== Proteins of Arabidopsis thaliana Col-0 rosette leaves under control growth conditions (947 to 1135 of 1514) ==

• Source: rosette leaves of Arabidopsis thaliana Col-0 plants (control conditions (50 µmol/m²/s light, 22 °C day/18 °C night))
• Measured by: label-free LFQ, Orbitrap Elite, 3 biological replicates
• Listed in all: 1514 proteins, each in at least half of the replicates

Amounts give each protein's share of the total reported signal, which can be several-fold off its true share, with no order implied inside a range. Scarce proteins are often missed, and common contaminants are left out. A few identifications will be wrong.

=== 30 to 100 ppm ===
gene or accession	accession	protein
ABA2	Q9C826	Xanthoxin dehydrogenase
ABCG36	Q9XIE2	ABC transporter G family member 36
ABCI6	Q9CAF5	ABC transporter I family member 6, chloroplastic
ABCI7	Q9LQK7	Protein ABCI7, chloroplastic
accD	P56765	Acetyl-coenzyme A carboxylase carboxyl transferase subunit beta, chloroplastic
ACLA-3	O80526	ATP-citrate synthase alpha chain protein 3
ACX1	O65202	Peroxisomal acyl-coenzyme A oxidase 1
AER	Q39172	NADPH-dependent oxidoreductase 2-alkenal reductase
ALDH12A1	Q8VZC3	Delta-1-pyrroline-5-carboxylate dehydrogenase 12A1, mitochondrial
ALY1	Q8L773	THO complex subunit 4A
ALY2	Q8L719	THO complex subunit 4B
ANN2	Q9XEE2	Annexin D2
APR2	P92981	5'-adenylylsulfate reductase 2, chloroplastic
AT1G03220.1	AT1G03220.1	Eukaryotic aspartyl protease family protein
At1g07700	Q9C5C5	Thioredoxin-like 4, chloroplastic
At1g13690	AT1G13690	(thale cress) hypothetical protein
At1g21680	AT1G21680	DPP6 N-terminal domain-like protein
AT1G29850	AT1G29850	double-stranded DNA-binding family protein
AT1G36390.2	AT1G36390.2	Co-chaperone GrpE family protein
AT1G52510	AT1G52510	alpha/beta-Hydrolases superfamily protein
At1g60000	AT1G60000	RNA-binding (RRM/RBD/RNP motifs) family protein
AT1G70570	AT1G70570	anthranilate phosphoribosyltransferase, putative
At1g71950	AT1G71950	Proteinase inhibitor, propeptide
AT1G72880	AT1G72880	Survival protein SurE-like phosphatase/nucleotidase
AT1G80030	AT1G80030	Molecular chaperone Hsp40/DnaJ family protein
At2g21390	Q9SJT9	Coatomer subunit alpha-2
At2g30620/At1g06760	P26569	Histone H1.2
At2g30930	AT2G30930	unknown protein
At2g33255	Q8RYE9	Haloacid dehalogenase-like hydrolase domain-containing protein At2g33255
At2g34460	Q8H124	Uncharacterized protein At2g34460, chloroplastic
At2g35010	O64764	Thioredoxin O1, mitochondrial
AT2G35830	AT2G35830	unknown protein
AT3G10020	AT3G10020	unknown protein
AT3G28300.1	AT3G28300.1	Protein of unknown function (DUF677)
AT3G29185	AT3G29185	Domain of unknown function (DUF3598)
AT3G43540	AT3G43540	Protein of unknown function (DUF1350)
AT3G61820.1	AT3G61820.1	Eukaryotic aspartyl protease family protein
AT3G63160.1	AT3G63160.1	FUNCTIONS IN: molecular_function unknown
At4g01897	AT4G01897	unknown protein
At4g13780	Q9SVN5	Methionine--tRNA ligase, cytoplasmic
At4g15545	Q93W28	Uncharacterized protein At4g15545
At4g17830	Q9C5C4	Acetylornithine deacetylase
At4g27130	P41568	Protein translation factor SUI1 homolog 1
At4g29120	Q9SZE1	Probable 3-hydroxyisobutyrate dehydrogenase-like 1, mitochondrial
At4g30620	Q9M098	Nucleoid-associated protein At4g30620, chloroplastic
AT4G31530	AT4G31530	NAD(P)-binding Rossmann-fold superfamily protein
At4g34150	AT4G34150	Calcium-dependent lipid-binding (CaLB domain) family protein
At4g34450	Q0WW26	Coatomer subunit gamma
AT5G03660	AT5G03660	Family of unknown function (DUF662)
At5g06060	Q9LHT0	Tropinone reductase homolog At5g06060
At5g07030	AT5G07030	Eukaryotic aspartyl protease family protein
AT5G08060.1	AT5G08060.1	unknown protein
At5g10920	Q9LEU8	Argininosuccinate lyase, chloroplastic
At5g13850	Q6ICZ8	Nascent polypeptide-associated complex subunit alpha-like protein 3
At5g18400	Q8L7Z3	Anamorsin homolog
AT5G19780.1	AT5G19780.1	tubulin alpha-5
AT5G20950	AT5G20950	Glycosyl hydrolase family protein
At5g22580	Q9FK81	Stress-response A/B barrel domain-containing protein At5g22580
At5g27470	Q39230	Serine--tRNA ligase, cytoplasmic
At5g35970	AT5G35970	P-loop containing nucleoside triphosphate hydrolases superfamily protein
At5g40450	AT5G40450	unknown protein
AT5G44720	AT5G44720	Molybdenum cofactor sulfurase family protein
At5g48480	Q9LV66	Uncharacterized protein At5g48480
At5g50100	Q8W485	Uncharacterized protein At5g50100, chloroplastic
BOB1	Q9LV09	Protein BOBBER 1
BOLA4	Q9LF68	Protein BOLA4, chloroplastic/mitochondrial
CAD5	O49482	Cinnamyl alcohol dehydrogenase 5
CAM6/CAM7	Q03509	Calmodulin-6
CATHB3	Q94K85	Cathepsin B-like protease 3
CCD1	O65572	Carotenoid 9,10(9',10')-cleavage dioxygenase 1
CCT6B/CCT6A	Q8L7N0	T-complex protein 1 subunit zeta 2
CLPF	Q67Y99	Clp protease adapter protein ClpF, chloroplastic
CLPR2	Q9XJ36	ATP-dependent Clp protease proteolytic subunit-related protein 2, chloroplastic
CLPR4	Q8LB10	ATP-dependent Clp protease proteolytic subunit-related protein 4, chloroplastic
CYSD2	Q9SXS7	Bifunctional L-3-cyanoalanine synthase/cysteine synthase D2
DEGP8	Q9LU10	Protease Do-like 8, chloroplastic
DHAR2	Q9FRL8	Glutathione S-transferase DHAR2
DRP2A	Q9SE83	Dynamin-2A
E1 ALPHA	P52901	Pyruvate dehydrogenase E1 component subunit alpha-1, mitochondrial
E1-BETA-2/PDH-E1 BETA	O64688	Pyruvate dehydrogenase E1 component subunit beta-3, chloroplastic
EIF4A3	Q94A52	Eukaryotic initiation factor 4A-III homolog
EIF4B2	Q9SAD7	Eukaryotic translation initiation factor 4B2
EIF4B3	Q9SZP8	Eukaryotic translation initiation factor 4B3
EIF6-2	Q9M060	Eukaryotic translation initiation factor 6-2
ELF5A-3	Q9C505	Eukaryotic translation initiation factor 5A-3
EMB3003	Q9C8P0	Dihydrolipoyllysine-residue acetyltransferase component 5 of pyruvate dehydrogenase complex, chloroplastic
EML	Q9M9H3	Embryogenesis-like protein
EPSIN1	Q8VY07	Clathrin interactor EPSIN 1
FAB2	O22832	Stearoyl-[acyl-carrier-protein] 9-desaturase 7, chloroplastic
FKBP15-1	Q38935	Peptidyl-prolyl cis-trans isomerase FKBP15-1
FMT	F4J5S1	Clustered mitochondria protein
FTSH8	Q8W585	ATP-dependent zinc metalloprotease FTSH 8, chloroplastic
G6PD5	Q9LK23	Glucose-6-phosphate 1-dehydrogenase 5, cytoplasmic
GAL1	Q9SEE5	Galactokinase
GGP1	Q9M0A7	Gamma-glutamyl peptidase 1
GLX2-4	Q8LDW8	Probable hydroxyacylglutathione hydrolase 2, chloroplastic
GRF7	Q96300	14-3-3-like protein GF14 nu
GRXS16	Q8H7F6	Bifunctional monothiol glutaredoxin-S16, chloroplastic
GSTU16	Q9XIF8	Glutathione S-transferase U16
HSP70-17	F4JMJ1	Heat shock 70 kDa protein 17
HSP70-4	Q9LHA8	Heat shock 70 kDa protein 4
IDH6	Q8LG77	Isocitrate dehydrogenase [NAD] catalytic subunit 6, mitochondrial
IMDH3	Q9SA14	3-isopropylmalate dehydrogenase 3, chloroplastic
ISPE	O81014	4-diphosphocytidyl-2-C-methyl-D-erythritol kinase, chloroplastic
IVD	Q9SWG0	Isovaleryl-CoA dehydrogenase, mitochondrial
KAS2	Q9C9P4	3-oxoacyl-[acyl-carrier-protein] synthase II, chloroplastic
KTI5	Q9LMU2	Kunitz trypsin inhibitor 5
LGALDH	O81884	L-galactose dehydrogenase
MAP1B	Q9FV52	Methionine aminopeptidase 1B, chloroplastic
MAP70.4	Q9LQU7	Microtubule-associated protein 70-4
MENB	Q8GYN9	1,4-dihydroxy-2-naphthoyl-CoA synthase, peroxisomal
MMT1	Q9LTB2	Methionine S-methyltransferase
MORF2	O22793	Multiple organellar RNA editing factor 2, chloroplastic
MORF9	Q9LPZ1	Multiple organellar RNA editing factor 9, chloroplastic
MOS11	Q9LZ08	Protein MODIFIER OF SNC1 11
MS2	Q9SRV5	5-methyltetrahydropteroyltriglutamate--homocysteine methyltransferase 2
MSRB1	Q9C8M2	Peptide methionine sulfoxide reductase B1, chloroplastic
NAD-ME2	Q8L7K9	NAD-dependent malic enzyme 2, mitochondrial
NCA1	Q9M2V1	Protein NCA1
ndhM	Q2V2S7	NAD(P)H-quinone oxidoreductase subunit M, chloroplastic
ndhU	Q84VQ4	NAD(P)H-quinone oxidoreductase subunit U, chloroplastic
NMT1	Q9LTR9	Glycylpeptide N-tetradecanoyltransferase 1
NUDT3	Q8L831	Nudix hydrolase 3
NUDT7	Q9SU14	Nudix hydrolase 7
NUP50A	Q9C829	Nuclear pore complex protein NUP50A
OPR1	Q8LAH7	12-oxophytodienoate reductase 1
OVA3	Q9FEA2	Glutamate--tRNA ligase, chloroplastic/mitochondrial
OVA4	Q8RXE9	Tryptophan--tRNA ligase, chloroplastic/mitochondrial
OVA9	Q8W4F3	Glutamine--tRNA ligase, cytoplasmic
P23-1	Q8L7U4	Co-chaperone protein p23-1
PAL2	P45724	Phenylalanine ammonia-lyase 2
PAT1	Q02166	Anthranilate phosphoribosyltransferase, chloroplastic
PATL4	Q94C59	Patellin-4
PBE1	O23717	Proteasome subunit beta type-5-A
PDF1B	Q9FUZ2	Peptide deformylase 1B, chloroplastic/mitochondrial
PER12	Q96520	Peroxidase 12
PEX14	Q9FXT6	Peroxisomal membrane protein PEX14
PFD3	P57741	Prefoldin subunit 3
PMD2	Q9SHJ6	Peroxisomal and mitochondrial division factor 2
PMM	O80840	Phosphomannomutase
PNSB2	Q94AQ8	Photosynthetic NDH subunit of subcomplex B 2, chloroplastic
PNSL1	O80634	Photosynthetic NDH subunit of lumenal location 1, chloroplastic
PPDK	O23404	Pyruvate, phosphate dikinase 1, chloroplastic
PRXIIB	Q9XEX2	Peroxiredoxin-2B
PSA3	Q9M3C6	Photosystem I assembly factor PSA3, chloroplastic
PTAC5	A1A6M1	Protein disulfide isomerase pTAC5, chloroplastic
PURA1	Q9SKZ1	Transcription factor Pur-alpha 1
PYL1	Q8VZS8	Abscisic acid receptor PYL1
PYR1	O49686	Abscisic acid receptor PYR1
PYRB	P49077	Aspartate carbamoyltransferase, chloroplastic
RAD23C	Q84L31	Ubiquitin receptor RAD23c
RBG5	Q9C909	Glycine-rich RNA-binding protein 5, mitochondrial
RBP45B	Q9SAB3	Polyadenylate-binding protein RBP45B
RH11	Q8LA13	DEAD-box ATP-dependent RNA helicase 11
RH38	Q93ZG7	DEAD-box ATP-dependent RNA helicase 38
RHM1	Q9SYM5	Trifunctional UDP-glucose 4,6-dehydratase/UDP-4-keto-6-deoxy-D-glucose 3,5-epimerase/UDP-4-keto-L-rhamnose-reductase RHM1
RNJ	Q84W56	Ribonuclease J
RPL17A/RPL17B	Q93VI3	Large ribosomal subunit protein uL22z
RPN10	P55034	26S proteasome non-ATPase regulatory subunit 4 homolog
RPN5A	Q9FIB6	26S proteasome non-ATPase regulatory subunit 12 homolog A
RPS13B	P59224	Small ribosomal subunit protein uS15y
RPS17C/RPS17B/RPS17D/…	Q9SQZ1	Small ribosomal subunit protein eS17x
RPS3AB	Q42262	Small ribosomal subunit protein eS1y
RZ1A	Q9LIN3	Glycine-rich RNA-binding protein RZ1A
SCPL46	Q8VY01	Serine carboxypeptidase-like 46
SDRA	Q9S9W2	Short-chain dehydrogenase/reductase SDRA
SEC31B	Q8L611	Protein transport protein SEC31 homolog B
SECA1	Q9SYI0	Protein translocase subunit SECA1, chloroplastic
SKIP	O80653	SNW/SKI-interacting protein
SKL2	O82290	Probable inactive shikimate kinase like 2, chloroplastic
SKP1B	Q9FHW7	SKP1-like protein 1B
SOQ1	Q8VZ10	Protein SUPPRESSOR OF QUENCHING 1, chloroplastic
SPDSYN1	Q9ZUB3	Spermidine synthase 1
SPP2	Q9SJ66	Probable sucrose-phosphatase 2
SSU2	Q9ZW84	3-isopropylmalate dehydratase small subunit 2
STR11	Q0WWT7	Rhodanese-like domain-containing protein 11, chloroplastic
STR2	Q24JL3	Thiosulfate/3-mercaptopyruvate sulfurtransferase 2
SUMO1	P55852	Small ubiquitin-related modifier 1
TFCA	O04350	Tubulin-folding cofactor A
THIC	O82392	Phosphomethylpyrimidine synthase, chloroplastic
TIF3A1	Q9LD55	Eukaryotic translation initiation factor 3 subunit A
TSA1	F4ICX9	TSK-associating protein 1
TSB1/TSB2	P14671	Tryptophan synthase beta chain 1, chloroplastic
UBC36	Q9FZ48	Ubiquitin-conjugating enzyme E2 36
VHA-F	Q9ZQX4	V-type proton ATPase subunit F
VHA-H	Q9LX65	V-type proton ATPase subunit H
VLN4	O65570	Villin-4
YchF1	Q9SA73	Obg-like ATPase 1
ZFN1	Q8GXX7	Zinc finger CCCH domain-containing protein 33